## Sus scrofa MSTN (Growth/differentiation factor 8)

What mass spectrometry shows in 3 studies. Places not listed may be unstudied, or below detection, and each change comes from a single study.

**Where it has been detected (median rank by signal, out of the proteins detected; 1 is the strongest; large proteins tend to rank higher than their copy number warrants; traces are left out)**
• breast	#930 of 2200 (1 study)
• longissimus dorsi muscle	#1700 of 5100 (1 study)

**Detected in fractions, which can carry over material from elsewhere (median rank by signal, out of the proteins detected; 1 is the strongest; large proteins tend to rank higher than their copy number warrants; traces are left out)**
• milk, extracellular vesicles	#64 of 280 (1 study)

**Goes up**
• longissimus dorsi muscle of large-body Lijiang pigs | 6 months vs 0 months old, large-body Lijiang pigs | 2.2x (n=3)